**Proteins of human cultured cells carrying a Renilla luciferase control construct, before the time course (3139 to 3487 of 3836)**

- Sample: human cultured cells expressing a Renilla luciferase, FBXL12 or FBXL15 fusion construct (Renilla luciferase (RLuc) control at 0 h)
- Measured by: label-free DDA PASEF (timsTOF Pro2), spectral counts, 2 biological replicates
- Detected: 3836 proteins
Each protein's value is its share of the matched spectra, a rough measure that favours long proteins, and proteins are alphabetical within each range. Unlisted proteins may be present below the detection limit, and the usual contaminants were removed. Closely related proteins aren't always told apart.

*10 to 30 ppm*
- ABCC4 ATP-binding cassette sub-family C member 4
- ACADSB Short/branched chain specific acyl-CoA dehydrogenase, mitochondrial
- ACSL1 Long-chain-fatty-acid--CoA ligase 1
- ACTR10 Actin-related protein 10
- ADAMTS5 A disintegrin and metalloproteinase with thrombospondin motifs 5
- ADO 2-aminoethanethiol dioxygenase
- AGAP3 Arf-GAP with GTPase, ANK repeat and PH domain-containing protein 3
- AMFR E3 ubiquitin-protein ligase AMFR
- ANO10 Anoctamin-10
- AP3S1 AP-3 complex subunit sigma-1
- APOBEC3B DNA dC->dU-editing enzyme APOBEC-3B
- APPL1 DCC-interacting protein 13-alpha
- ARIH1 E3 ubiquitin-protein ligase ARIH1
- ARL15 ADP-ribosylation factor-like protein 15
- ARL6IP5 PRA1 family protein 3
- ASCC2 Activating signal cointegrator 1 complex subunit 2
- ASPM Abnormal spindle-like microcephaly-associated protein
- ASPSCR1 Tether containing UBX domain for GLUT4
- ATG7 Ubiquitin-like modifier-activating enzyme ATG7
- ATP2C1 Calcium-transporting ATPase type 2C member 1
- ATP6AP1 V-type proton ATPase subunit S1
- B2M Beta-2-microglobulin
- BCAP29 B-cell receptor-associated protein 29
- BICD2 Protein bicaudal D homolog 2
- BLOC1S3 Biogenesis of lysosome-related organelles complex 1 subunit 3
- BOLA3 BolA-like protein 3
- BRD2 Bromodomain-containing protein 2
- BRI3BP BRI3-binding protein
- C19orf47 Uncharacterized protein C19orf47
- C8orf33 UPF0488 protein C8orf33
- CALM1/CALM2/CALM3 Calmodulin-1
- CAND2 Cullin-associated NEDD8-dissociated protein 2
- CASP8 Caspase-8
- CASP9 Caspase-9
- CBX8 Chromobox protein homolog 8
- CCDC12 Coiled-coil domain-containing protein 12
- CCDC22 Coiled-coil domain-containing protein 22
- CCDC50 Coiled-coil domain-containing protein 50
- CCNDBP1 Cyclin-D1-binding protein 1
- CCNH Cyclin-H
- CCNY Cyclin-Y
- CDCA2 Cell division cycle-associated protein 2
- CDIPT CDP-diacylglycerol--inositol 3-phosphatidyltransferase
- CDYL Chromodomain Y-like protein
- CHCHD1 Small ribosomal subunit protein mS37
- CHCHD4 Mitochondrial intermembrane space import and assembly protein 40
- CHMP4A Charged multivesicular body protein 4a
- CHMP5 Charged multivesicular body protein 5
- CHMP6 Charged multivesicular body protein 6
- CHTF18 Chromosome transmission fidelity protein 18 homolog
- CIZ1 Cip1-interacting zinc finger protein
- CLP1 Polyribonucleotide 5'-hydroxyl-kinase Clp1
- CNN1 Calponin-1
- CNOT4 CCR4-NOT transcription complex subunit 4
- COG5 Conserved oligomeric Golgi complex subunit 5
- COL4A4 Collagen alpha-4(IV) chain
- COLGALT2 Procollagen galactosyltransferase 2
- COMMD2 COMM domain-containing protein 2
- COQ5 2-methoxy-6-polyprenyl-1,4-benzoquinol methylase, mitochondrial
- COQ8A Atypical kinase COQ8A, mitochondrial
- CSNK1D/CSNK1E Casein kinase I isoform delta
- CSTF2 Cleavage stimulation factor subunit 2
- CTCF Transcriptional repressor CTCF
- CTSL Procathepsin L
- CUTC Copper homeostasis protein cutC homolog
- CWF19L1 CWF19-like protein 1
- CXXC1 CXXC-type zinc finger protein 1
- CYBA Cytochrome b-245 light chain
- CYRIA CYFIP-related Rac1 interactor A
- DAP Death-associated protein 1
- DCTN5 Dynactin subunit 5
- DDX19B ATP-dependent RNA helicase DDX19B
- DEGS1 Sphingolipid delta(4)-desaturase DES1
- DGKI/DGKZ Diacylglycerol kinase iota
- DHRS4 Dehydrogenase/reductase SDR family member 4
- DHRS7 Dehydrogenase/reductase SDR family member 7
- DHTKD1 2-oxoadipate dehydrogenase complex component E1
- DIS3L DIS3-like exonuclease 1
- DMAP1 DNA methyltransferase 1-associated protein 1
- DNM3 Dynamin-3
- DOCK2 Dedicator of cytokinesis protein 2
- DOHH Deoxyhypusine hydroxylase
- DPH2 2-(3-amino-3-carboxypropyl)histidine synthase subunit 2
- DPM3 Dolichol-phosphate mannosyltransferase subunit 3
- DSN1 Kinetochore-associated protein DSN1 homolog
- EARS2 Nondiscriminating glutamyl-tRNA synthetase EARS2, mitochondrial
- EHHADH Peroxisomal bifunctional enzyme
- EHMT1 Histone-lysine N-methyltransferase EHMT1
- EHMT2 Histone-lysine N-methyltransferase EHMT2
- EIPR1 EARP and GARP complex-interacting protein 1
- ELP6 Elongator complex protein 6
- ENDOD1 Endonuclease domain-containing 1 protein
- ENO3 Beta-enolase
- EPHB4 Ephrin type-B receptor 4
- ERBIN Erbin
- EXOC3 Exocyst complex component 3
- EXOC7 Exocyst complex component 7
- FAHD1 Oxaloacetate tautomerase FAHD1, mitochondrial
- FAM120B Constitutive coactivator of peroxisome proliferator-activated receptor gamma
- FAM136A Protein FAM136A
- FASTKD1 FAST kinase domain-containing protein 1, mitochondrial
- FBXL12 F-box/LRR-repeat protein 12
- FBXO22 F-box only protein 22
- FBXO6 F-box only protein 6
- FBXO7 F-box only protein 7
- FUCA1 Tissue alpha-L-fucosidase
- FUNDC2 FUN14 domain-containing protein 2
- GABARAP Gamma-aminobutyric acid receptor-associated protein
- GATD1 Glutamine amidotransferase-like class 1 domain-containing protein 1
- GCC2 GRIP and coiled-coil domain-containing protein 2
- GDPD1 Lysophospholipase D GDPD1
- GET4 Golgi to ER traffic protein 4 homolog
- GGA2 ADP-ribosylation factor-binding protein GGA2
- GINS1 DNA replication complex GINS protein PSF1
- GLMN Glomulin
- GOLT1B Vesicle transport protein GOT1B
- GOSR2 Golgi SNAP receptor complex member 2
- GPATCH4 G patch domain-containing protein 4
- GPN3 GPN-loop GTPase 3
- GSTM2 Glutathione S-transferase Mu 2
- GTF2H2C General transcription factor IIH subunit 2-like protein
- GTSE1 G2 and S phase-expressed protein 1
- H2AC20/H2AC18 Histone H2A type 2-C
- HACL1 2-hydroxyacyl-CoA lyase 1
- HDHD2 Haloacid dehalogenase-like hydrolase domain-containing protein 2
- HEATR5B HEAT repeat-containing protein 5B
- HIGD1A HIG1 domain family member 1A, mitochondrial
- HIGD2A HIG1 domain family member 2A, mitochondrial
- HIP1R Huntingtin-interacting protein 1-related protein
- HPCAL1 Hippocalcin-like protein 1
- HSPA6 Heat shock 70 kDa protein 6
- HTRA2 Serine protease HTRA2, mitochondrial
- IKZF1 DNA-binding protein Ikaros
- IREB2 Iron-responsive element-binding protein 2
- IRF2BPL Probable E3 ubiquitin-protein ligase IRF2BPL
- JPT1 Jupiter microtubule associated homolog 1
- JUP Junction plakoglobin
- KAT8 Histone acetyltransferase KAT8
- KDSR 3-ketodihydrosphingosine reductase
- KIAA2013 Uncharacterized protein KIAA2013
- KIF15 Kinesin-like protein KIF15
- KIF23 Kinesin-like protein KIF23
- KLC2 Kinesin light chain 2
- KMT2A Histone-lysine N-methyltransferase 2A
- KNOP1 Lysine-rich nucleolar protein 1
- KRI1 Protein KRI1 homolog
- KYNU Kynureninase
- LCMT2 tRNA wybutosine-synthesizing protein 4
- LMAN2L VIP36-like protein
- LRRFIP2 Leucine-rich repeat flightless-interacting protein 2
- MAGEA9 Melanoma-associated antigen 9
- MAIP1 m-AAA protease-interacting protein 1, mitochondrial
- MAN2B1 Lysosomal alpha-mannosidase
- MAPK3 Mitogen-activated protein kinase 3
- MAX Protein max
- MCM3AP Germinal-center associated nuclear protein
- MED24 Mediator of RNA polymerase II transcription subunit 24
- MEN1 Menin
- METTL14 N(6)-adenosine-methyltransferase non-catalytic subunit METTL14
- MFF Mitochondrial fission factor
- MFGE8 Lactadherin
- MGAT2 Alpha-1,6-mannosyl-glycoprotein 2-beta-N-acetylglucosaminyltransferase
- Mgu Uroporphyrinogen-III synthase
- MIOS GATOR2 complex protein MIOS
- MIPEP Mitochondrial intermediate peptidase
- MLLT11 Protein AF1q
- MOB4 MOB-like protein phocein
- MPHOSPH8 M-phase phosphoprotein 8
- MRGBP MRG/MORF4L-binding protein
- MRPL16 Large ribosomal subunit protein uL16m
- MRPL23 Large ribosomal subunit protein uL23m
- MRPL41 Large ribosomal subunit protein mL41
- MRPL42 Large ribosomal subunit protein mL42
- MRPL54 Large ribosomal subunit protein mL54
- MRPS14 Small ribosomal subunit protein uS14m
- MRPS24 Small ribosomal subunit protein uS3m
- MSTO1 Protein misato homolog 1
- MT-CO1 Cytochrome c oxidase subunit 1
- MVK Mevalonate kinase
- NAA20 N-alpha-acetyltransferase 20
- NADSYN1 Glutamine-dependent NAD(+) synthetase
- NAF1 H/ACA ribonucleoprotein complex non-core subunit NAF1
- NBEAL2 Neurobeachin-like protein 2
- NDUFB11 NADH dehydrogenase [ubiquinone] 1 beta subcomplex subunit 11, mitochondrial
- NDUFC2 NADH dehydrogenase [ubiquinone] 1 subunit C2
- NDUFS7 NADH dehydrogenase [ubiquinone] iron-sulfur protein 7, mitochondrial
- NEDD4/NEDD4L E3 ubiquitin-protein ligase NEDD4
- NEMF Ribosome quality control complex subunit NEMF
- NFATC2IP NFATC2-interacting protein
- NFXL1 NF-X1-type zinc finger protein NFXL1
- NFYA Nuclear transcription factor Y subunit alpha
- NMNAT1 Nicotinamide/nicotinic acid mononucleotide adenylyltransferase 1
- NOM1 Nucleolar MIF4G domain-containing protein 1
- NOP9 Nucleolar protein 9
- NOSTRIN Nostrin
- NT5C 5'(3')-deoxyribonucleotidase, cytosolic type
- NT5DC2 5'-nucleotidase domain-containing protein 2
- NUCB1 Nucleobindin-1
- NUCB2 Nucleobindin-2
- NUDT16L1 Tudor-interacting repair regulator protein
- NUDT2 Bis(5'-nucleosyl)-tetraphosphatase [asymmetrical]
- NUDT9 ADP-ribose pyrophosphatase, mitochondrial
- ORC2 Origin recognition complex subunit 2
- OVCA2 Esterase OVCA2
- PARP2 Poly [ADP-ribose] polymerase 2
- PBX2 Pre-B-cell leukemia transcription factor 2
- PCF11 Pre-mRNA cleavage complex 2 protein Pcf11
- PDCD2 Programmed cell death protein 2
- PDLIM4 PDZ and LIM domain protein 4
- PEF1 Peflin
- PEX6 Peroxisomal ATPase PEX6
- PGPEP1 Pyroglutamyl-peptidase 1
- PHAX Phosphorylated adapter RNA export protein
- PHF10 PHD finger protein 10
- PHLDB1 Pleckstrin homology-like domain family B member 1
- PIR Pirin
- PKN2 Serine/threonine-protein kinase N2
- POGZ Pogo transposable element with ZNF domain
- POLE2 DNA polymerase epsilon subunit 2
- POLR1H DNA-directed RNA polymerase I subunit RPA12
- POLR3B DNA-directed RNA polymerase III subunit RPC2
- POLR3D DNA-directed RNA polymerase III subunit RPC4
- POMP Proteasome maturation protein
- PPM1A Protein phosphatase 1A
- PPP2R5E Serine/threonine-protein phosphatase 2A 56 kDa regulatory subunit epsilon isoform
- PRKCA Protein kinase C alpha type
- PSMG3 Proteasome assembly chaperone 3
- PTER N-acetyltaurine hydrolase
- PTPN7 Tyrosine-protein phosphatase non-receptor type 7
- QRSL1 Glutamyl-tRNA(Gln) amidotransferase subunit A, mitochondrial
- R3HDM4 R3H domain-containing protein 4
- RAB22A Ras-related protein Rab-22A
- RAB32 Ras-related protein Rab-32
- RAB8B Ras-related protein Rab-8B
- RABGAP1 Rab GTPase-activating protein 1
- RBM38 RNA-binding protein 38
- RBM4B RNA-binding protein 4B
- RBX1 E3 ubiquitin-protein ligase RBX1
- REEP6 Receptor expression-enhancing protein 6
- RFK Riboflavin kinase
- RFX1 MHC class II regulatory factor RFX1
- RHOT1 Mitochondrial Rho GTPase 1
- RMND1 Required for meiotic nuclear division protein 1 homolog
- RMND5A E3 ubiquitin-protein transferase RMND5A
- RNF14 E3 ubiquitin-protein ligase RNF14
- RNF213 E3 ubiquitin-protein ligase RNF213
- RNF7 RING-box protein 2
- ROCK1 Rho-associated protein kinase 1
- RPL36AL Ribosomal protein eL42-like
- RPRD2 Regulation of nuclear pre-mRNA domain-containing protein 2
- RPS27L Ribosomal protein eS27-like
- RPS6KB1 Ribosomal protein S6 kinase beta-1
- RPS6KB2 Ribosomal protein S6 kinase beta-2
- S100A13 Protein S100-A13
- SALL2 Sal-like protein 2
- SAMD1 Sterile alpha motif domain-containing protein 1
- SASS6 Spindle assembly abnormal protein 6 homolog
- SATB2 DNA-binding protein SATB2
- SCAMP1 Secretory carrier-associated membrane protein 1
- SCARB1 Scavenger receptor class B member 1
- SCARB2 Lysosome membrane protein 2
- SEC23IP SEC23-interacting protein
- SEC62 Translocation protein SEC62
- SEL1L Protein sel-1 homolog 1
- SEMA4C Semaphorin-4C
- SFT2D3 Vesicle transport protein SFT2C
- SFXN4 Sideroflexin-4
- SHCBP1 SHC SH2 domain-binding protein 1
- SIRT5 NAD-dependent protein deacylase sirtuin-5, mitochondrial
- SKA1 SKA complex subunit 1
- SKA3 Spindle and kinetochore-associated protein 3
- SKP2 S-phase kinase-associated protein 2
- SLAIN2 SLAIN motif-containing protein 2
- SLC25A20 Mitochondrial carnitine/acylcarnitine carrier protein
- SLC25A4 ADP/ATP translocase 1
- SMAP1 Stromal membrane-associated protein 1
- SMTN Smoothelin
- SNF8 Vacuolar-sorting protein SNF8
- SNX4 Sorting nexin-4
- SP3 Transcription factor Sp3
- SPART Spartin
- SPAST Spastin
- SPG21 Maspardin
- SPPL2A Signal peptide peptidase-like 2A
- SSBP2/SSBP3 Single-stranded DNA-binding protein 2
- SSR3 Translocon-associated protein subunit gamma
- ST3GAL2 CMP-N-acetylneuraminate-beta-galactosamide-alpha-2,3-sialyltransferase 2
- STRIP1 Striatin-interacting protein 1
- SUN1 SUN domain-containing protein 1
- SYF2 Pre-mRNA-splicing factor SYF2
- SYNRG Synergin gamma
- SZRD1 SUZ RNA-binding domain-containing
- TAF6L TAF6-like RNA polymerase II p300/CBP-associated factor-associated factor 65 kDa subunit 6L
- TAF9/TAF9B Transcription initiation factor TFIID subunit 9
- TAOK1 Serine/threonine-protein kinase TAO1
- TAOK3 Serine/threonine-protein kinase TAO3
- TATDN3 Deoxyribonuclease TATDN3
- TBC1D10B TBC1 domain family member 10B
- TFDP1 Transcription factor Dp-1
- TFR2 Transferrin receptor protein 2
- THEM4 Acyl-coenzyme A thioesterase THEM4
- THEM6 Protein THEM6
- THOC7 THO complex subunit 7
- TIMM13 Mitochondrial import inner membrane translocase subunit Tim13
- TIMP1 Metalloproteinase inhibitor 1
- TLE3 Transducin-like enhancer protein 3
- TLK1 Serine/threonine-protein kinase tousled-like 1
- TMA7 Translation machinery-associated protein 7
- TMED8 Protein TMED8
- TMEM106B Transmembrane protein 106B
- TMEM109 Voltage-gated monoatomic cation channel TMEM109
- TMEM161A Transmembrane protein 161A
- TMEM167A Protein kish-A
- TMEM245 Transmembrane protein 245
- TMEM41A Transmembrane protein 41A
- TMEM70 Transmembrane protein 70, mitochondrial
- TNFAIP8 Tumor necrosis factor alpha-induced protein 8
- TNFRSF8 Tumor necrosis factor receptor superfamily member 8
- TOMM20 Mitochondrial import receptor subunit TOM20 homolog
- TOMM22 Mitochondrial import receptor subunit TOM22 homolog
- TOR1B Torsin-1B
- TPRKB EKC/KEOPS complex subunit TPRKB
- TPST2 Protein-tyrosine sulfotransferase 2
- TRAPPC2L Trafficking protein particle complex subunit 2-like protein
- TRAPPC5 Trafficking protein particle complex subunit 5
- TRIM21 E3 ubiquitin-protein ligase TRIM21
- TSC22D2 TSC22 domain family protein 2
- TSPAN14 Tetraspanin-14
- TSR2 Pre-rRNA-processing protein TSR2 homolog
- TWF1 Twinfilin-1
- UBE2R2 Ubiquitin-conjugating enzyme E2 R2
- UBP1 Upstream-binding protein 1
- UBR3 E3 ubiquitin-protein ligase UBR3
- UQCRH Cytochrome b-c1 complex subunit 6, mitochondrial
- USP36 Ubiquitin carboxyl-terminal hydrolase 36
- VKORC1L1 Vitamin K epoxide reductase complex subunit 1-like protein 1
- VPS16 Vacuolar protein sorting-associated protein 16 homolog
- VPS50 Syndetin
- VPS52 Vacuolar protein sorting-associated protein 52 homolog
- VRK3 Serine/threonine-protein kinase VRK3
- WASF2 Actin-binding protein WASF2
- WNK1 Serine/threonine-protein kinase WNK1
- WRAP53 Telomerase Cajal body protein 1
- ZFC3H1 Zinc finger C3H1 domain-containing protein
- ZGPAT Zinc finger CCCH-type with G patch domain-containing protein
- ZNF22 Zinc finger protein 22
- ZNF346 Zinc finger protein 346
- ZNF574 Zinc finger protein 574
- ZNHIT2 Zinc finger HIT domain-containing protein 2